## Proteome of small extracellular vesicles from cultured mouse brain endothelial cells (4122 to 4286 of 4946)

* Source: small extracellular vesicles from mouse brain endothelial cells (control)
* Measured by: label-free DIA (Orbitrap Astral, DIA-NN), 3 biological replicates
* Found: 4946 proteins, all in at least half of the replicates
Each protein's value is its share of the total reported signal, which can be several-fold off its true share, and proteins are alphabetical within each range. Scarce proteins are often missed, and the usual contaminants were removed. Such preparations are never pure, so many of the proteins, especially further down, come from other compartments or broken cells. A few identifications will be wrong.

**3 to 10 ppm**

| Gene | Name | Known location |
| --- | --- | --- |
| 2700097O09Rik | RIKEN cDNA 2700097O09 gene |  |
| Abi3bp | ABI family member 3 binding protein |  |
| Adgrg1 | Adhesion G-protein coupled receptor G1 | cell membrane and secreted |
| Adgrl4 | Adhesion G protein-coupled receptor L4 | cell membrane |
| Afap1l1 | Actin filament-associated protein 1-like 1 | cytoplasm and cell projection |
| Aifm2 | Ferroptosis suppressor protein 1 | lipid droplet and cell membrane |
| Akap9 | A-kinase anchor protein 9 | Golgi and cytoplasm |
| Akt1s1 | Proline-rich AKT1 substrate 1 | cytoplasm and cytosol |
| Alcam | CD166 antigen | cell membrane and cell projection |
| Aoc3/Aoc2 | Amine oxidase [copper-containing] 3 | cell membrane |
| Ap4m1 | AP-4 complex subunit mu-1 | Golgi and early endosome |
| Aph1a | Gamma-secretase subunit APH-1A | endoplasmic reticulum and Golgi |
| Apip | Methylthioribulose-1-phosphate dehydratase | cytoplasm |
| Arfip2 | Arfaptin-2 | Golgi |
| Arhgap25 | Rho GTPase-activating protein 25 |  |
| Arhgef10 | Rho guanine nucleotide exchange factor 10 |  |
| Arih2 | E3 ubiquitin-protein ligase ARIH2 | nucleus and cytoplasm |
| Atg9b | Autophagy-related protein 9B | preautophagosomal structure membrane |
| Atp5me | ATP synthase F(0) complex subunit e, mitochondrial | mitochondrion |
| Bag1 | BAG family molecular chaperone regulator 1 | nucleus and cytoplasm |
| Bcat2 | Branched-chain-amino-acid aminotransferase, mitochondrial | mitochondrion |
| Bola2 | BolA-like protein 2 | cytoplasm and nucleus |
| Brd2 | Bromodomain-containing protein 2 | nucleus and chromosome |
| Capn15 | Calpain-15 |  |
| Carmil1 | F-actin-uncapping protein LRRC16A | cytoplasm and cytoskeleton |
| Carnmt1 | Carnosine N-methyltransferase | cytoplasm and cytosol |
| Cast | Calpastatin |  |
| Cep170 | Centrosomal protein of 170 kDa | cytoplasm and cytoskeleton |
| Chid1 | Chitinase domain-containing protein 1 | secreted and lysosome |
| Chkb | Choline/ethanolamine kinase |  |
| Cks1b | Cyclin-dependent kinases regulatory subunit 1 |  |
| Commd7 | COMM domain-containing protein 7 | cytoplasmic vesicle |
| Commd9 | COMM domain-containing protein 9 | nucleus and cytoplasmic vesicle |
| Cyth4 | Cytohesin-4 | cell membrane |
| Dcun1d1 | DCN1-like protein 1 | nucleus and cytoplasm |
| Ddx41 | Probable ATP-dependent RNA helicase DDX41 | nucleus and cytoplasm |
| Dennd4b | DENN domain-containing protein 4B | Golgi |
| Dgcr2 | Integral membrane protein DGCR2/IDD | membrane |
| Dnase2 | Deoxyribonuclease-2-alpha | lysosome |
| Dohh | Deoxyhypusine hydroxylase |  |
| Dpp7 | Dipeptidyl peptidase 2 | lysosome and cytoplasmic vesicle |
| Dtymk | Thymidylate kinase |  |
| Dus3l | tRNA-dihydrouridine(47) synthase [NAD(P)(+)]-like |  |
| Dusp23 | Dual specificity protein phosphatase 23 | cytoplasm and cytosol |
| Echdc3 | Enoyl-CoA hydratase domain-containing protein 3, mitochondrial | mitochondrion |
| Ehbp1 | EH domain-binding protein 1 | cytoplasm and membrane |
| Ehmt1 | Histone-lysine N-methyltransferase EHMT1 | nucleus and chromosome |
| Eif2d | Eukaryotic translation initiation factor 2D | cytoplasm |
| Emd | Emerin | nucleus |
| Ercc2 | General transcription and DNA repair factor IIH helicase subunit XPD | nucleus and cytoplasm |
| Etnk1 | Ethanolamine kinase 1 | cytoplasm |
| Ezh2 | Histone-lysine N-methyltransferase EZH2 | nucleus and chromosome |
| Fam111a | Serine protease FAM111A | nucleus and chromosome |
| Fam98a | Protein FAM98A |  |
| Fbln7 | Fibulin-7 | secreted and extracellular space |
| Fbxo30 | F-box only protein 30 |  |
| Fbxo6 | F-box only protein 6 | cytoplasm |
| Fntb | Protein farnesyltransferase subunit beta |  |
| Focad | Focadhesin | cell junction and focal adhesion |
| Fst | Follistatin | secreted and nucleus |
| Gas2l1 | GAS2-like protein 1 | cytoplasm and cytoskeleton |
| Gcdh | Glutaryl-CoA dehydrogenase, mitochondrial | mitochondrion |
| Ggta1 | N-acetyllactosaminide alpha-1,3-galactosyltransferase | Golgi |
| Gimap8 | GTPase IMAP family member 8 | endoplasmic reticulum and Golgi |
| Gimap9 | GTPase IMAP family member 9 |  |
| Gk | Glycerol kinase | mitochondrion and nucleus |
| Glce | D-glucuronyl C5-epimerase | Golgi |
| Golph3l | Golgi phosphoprotein 3-like | Golgi |
| Gosr1 | Golgi SNAP receptor complex member 1 | Golgi |
| Gpaa1 | GPI-anchor transamidase component GPAA1 | endoplasmic reticulum |
| Gpc6 | Glypican-6 | cell membrane and secreted |
| Hagh | Hydroxyacylglutathione hydrolase, mitochondrial | mitochondrion and cytoplasm |
| Hdhd2 | Haloacid dehalogenase-like hydrolase domain-containing protein 2 |  |
| Hps5 | BLOC-2 complex member HPS5 | cytoplasm and cytosol |
| Htatsf1 | 17S U2 SnRNP complex component HTATSF1 | nucleus and chromosome |
| Hypk | Huntingtin-interacting protein K | nucleus and cytoplasm |
| Ier3ip1 | Immediate early response 3-interacting protein 1 | endoplasmic reticulum |
| Il10rb | Interleukin-10 receptor subunit beta | membrane |
| Inpp5b | Type II inositol 1,4,5-trisphosphate 5-phosphatase | cytoplasm and cytosol |
| Kbtbd2 | Kelch repeat and BTB domain-containing protein 2 |  |
| Kcnh2 | Voltage-gated inwardly rectifying potassium channel KCNH2 | cell membrane |
| Kif20a | Kinesin-like protein KIF20A | Golgi and cytoplasm |
| Kti12 | Protein KTI12 homolog |  |
| Lclat1 | Lysocardiolipin acyltransferase 1 | endoplasmic reticulum |
| Lipg | Endothelial lipase | secreted |
| Lrch3 | DISP complex protein LRCH3 | cytoplasm |
| Lrrn4cl | LRRN4 C-terminal-like protein | membrane |
| Lsg1 | Large subunit GTPase 1 homolog | cytoplasm and endoplasmic reticulum |
| Lyst | Lysosomal-trafficking regulator | cytoplasm |
| Mapk11 | Mitogen-activated protein kinase 11 | cytoplasm and nucleus |
| Mapk8ip3 | C-Jun-amino-terminal kinase-interacting protein 3 | cytoplasm and Golgi |
| Mapk9 | Mitogen-activated protein kinase 9 | cytoplasm and nucleus |
| Mau2 | MAU2 chromatid cohesion factor homolog | nucleus and nucleoplasm |
| Mms22l | Protein MMS22-like | nucleus and chromosome |
| Morf4l1 | Mortality factor 4-like protein 1 | nucleus |
| Mycbp | c-Myc-binding protein | cytoplasm and nucleus |
| Nceh1 | Neutral cholesterol ester hydrolase 1 | cell membrane and microsome |
| Nckipsd | NCK-interacting protein with SH3 domain | nucleus |
| Ndufb5 | NADH dehydrogenase [ubiquinone] 1 beta subcomplex subunit 5, mitochondrial | mitochondrion |
| Nhlrc3 | NHL repeat-containing protein 3 |  |
| Nit2 | Omega-amidase NIT2 | cytoplasm |
| Nkiras2 | NF-kappa-B inhibitor-interacting Ras-like protein 2 | cytoplasm |
| Nol11 | Nucleolar protein 11 | nucleus and nucleolus |
| Notum | Palmitoleoyl-protein carboxylesterase NOTUM | secreted |
| Nqo2 | Ribosyldihydronicotinamide dehydrogenase [quinone] | cytoplasm |
| Nr3c1 | Glucocorticoid receptor | cytoplasm and nucleus |
| Nudt4 | Diphosphoinositol polyphosphate phosphohydrolase 2 | cytoplasm |
| Nudt9 | ADP-ribose pyrophosphatase, mitochondrial | mitochondrion |
| Nup43 | Nucleoporin Nup43 | chromosome and centromere |
| Pelp1 | Proline-, glutamic acid- and leucine-rich protein 1 | nucleus and nucleolus |
| Pick1 | PRKCA-binding protein | cytoplasm and perinuclear region |
| Poldip2 | Polymerase delta-interacting protein 2 | mitochondrion and nucleus |
| Ppig | Peptidyl-prolyl cis-trans isomerase G | nucleus |
| Ppp4r2 | Serine/threonine-protein phosphatase 4 regulatory subunit 2 | cytoplasm and cytoskeleton |
| Prune1 | Exopolyphosphatase PRUNE1 | cytoplasm and nucleus |
| Ptgr3 | Prostaglandin reductase-3 | peroxisome |
| Ptma | Prothymosin alpha | nucleus |
| Ptms | Parathymosin |  |
| Ptp4a3 | Protein tyrosine phosphatase type IVA 3 | cell membrane and early endosome |
| Ptpn21 | Tyrosine-protein phosphatase non-receptor type 21 | cytoplasm and cytoskeleton |
| Q6PIU9 | Uncharacterized protein FLJ45252 homolog |  |
| Qki | KH domain-containing RNA-binding protein QKI | cytoplasm and nucleus |
| Qsox2 | Sulfhydryl oxidase 2 | membrane |
| Qtrt2 | Queuine tRNA-ribosyltransferase accessory subunit 2 | cytoplasm and mitochondrion |
| Ralbp1 | RalA-binding protein 1 | cell membrane and cytoplasm |
| Rbbp5 | Retinoblastoma-binding protein 5 | nucleus |
| Rcbtb1 | RCC1 and BTB domain-containing protein 1 | nucleus |
| Rdh14 | Retinol dehydrogenase 14 |  |
| Rgs17 | Regulator of G-protein signaling 17 | membrane and synapse |
| Rgs20 | Regulator of G-protein signaling 20 | membrane and nucleus |
| Rnf2 | E3 ubiquitin-protein ligase RING2 | nucleus and cytoplasm |
| Rtl8b | Protein LDOC1 |  |
| Rufy2 | RUN and FYVE domain-containing protein 2 | nucleus |
| Scyl3 | Protein-associating with the carboxyl-terminal domain of ezrin | cytoplasm and Golgi |
| Sdk1 | Protein sidekick-1 | cell membrane and synapse |
| Sestd1 | SEC14 domain and spectrin repeat-containing protein 1 |  |
| Sf3a2 | Splicing factor 3A subunit 2 | nucleus |
| Sil1 | Nucleotide exchange factor SIL1 | endoplasmic reticulum |
| Slc25a11 | Mitochondrial 2-oxoglutarate/malate carrier protein | mitochondrion |
| Smarcad1 | SWI/SNF-related matrix-associated actin-dependent regulator of chromatin subfamily A containing DEAD/H box 1 | nucleus and chromosome |
| Snx15 | Sorting nexin-15 | cytoplasm and membrane |
| Spats2 | Spermatogenesis-associated serine-rich protein 2 | cytoplasm |
| Stim2 | Stromal interaction molecule 2 | endoplasmic reticulum |
| Stx16 | Syntaxin-16 | Golgi |
| Stx18 | Syntaxin-18 | endoplasmic reticulum and Golgi |
| Taf5l | TAF5-like RNA polymerase II p300/CBP-associated factor-associated factor 65 kDa subunit 5L | nucleus |
| Tamalin | General receptor for phosphoinositides 1-associated scaffold protein | cytoplasm and perinuclear region |
| Tbl1x | F-box-like/WD repeat-containing protein TBL1X | nucleus |
| Tbp | TATA-box-binding protein | nucleus |
| Tdp1 | Tyrosyl-DNA phosphodiesterase 1 | nucleus and cytoplasm |
| Tm9sf1 | Transmembrane 9 superfamily member 1 | lysosome and cytoplasmic vesicle |
| Tmem179b | Transmembrane protein 179B | membrane |
| Tmprss11e | Transmembrane protease serine 11E | cell membrane and secreted |
| Tpcn1 | Two pore calcium channel protein 1 | lysosome and endosome membrane |
| Trappc9 | Trafficking protein particle complex subunit 9 | Golgi and endoplasmic reticulum |
| Tsc22d2 | TSC22 domain family protein 2 |  |
| Tsen34 | tRNA-splicing endonuclease subunit Sen34 | nucleus and nucleolus |
| Ube2s | Ubiquitin-conjugating enzyme E2 S |  |
| Uvrag | UV radiation resistance-associated protein | late endosome and lysosome |
| Virma | Protein virilizer homolog | nucleus and nucleoplasm |
| Vsig10 | V-set and immunoglobulin domain-containing protein 10 | membrane |
| Wdr45 | WD repeat domain phosphoinositide-interacting protein 4 | preautophagosomal structure and cytoplasm |
| Zer1 | Protein zer-1 homolog |  |
| Znrf1 | E3 ubiquitin-protein ligase ZNRF1 | endosome and lysosome |
| Zwint | Outer kinetochore KNL1 complex subunit ZWINT | nucleus and chromosome |